**Pde3a (cGMP-inhibited 3',5'-cyclic phosphodiesterase 3A), Rattus norvegicus**

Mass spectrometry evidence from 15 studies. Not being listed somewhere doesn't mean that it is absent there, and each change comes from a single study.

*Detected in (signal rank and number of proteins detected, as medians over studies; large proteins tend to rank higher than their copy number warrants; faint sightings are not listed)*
• left atrium	rank 1800 of 5600 (1 study)
• blood	rank 930 of 1400 (1 study)
• left ventricle	rank 1900 of 5400 (1 study)
• right atrium	rank 1900 of 5700 (1 study)
• right ventricle	rank 1900 of 5300 (1 study)
• PC12 cells	rank 1400 of 2900 (2 studies, 930 to 1900)
• heart left ventricle	rank 1700 of 3600 (2 studies, 1100 to 2200)
• heart ventricle	rank 1300 of 2100 (1 study)
• heart	rank 2400 of 4600 (5 studies, 1500 to 3600)
• submandibular gland	rank 3200 of 4700 (1 study)
• cultured neuronal cells	rank 3900 of 6300 (1 study)

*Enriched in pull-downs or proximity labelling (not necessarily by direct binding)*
• PDE3A1-mCherry pull-down vs mCherry alone, in RFP-Trap pull-downs from neonatal rat ventricular myocytes: quantified only in PDE3A1 bait (n=3)
• PDE3A2-mCherry pull-down vs mCherry alone, in RFP-Trap pull-downs from neonatal rat ventricular myocytes: quantified only in PDE3A2 bait (n=3)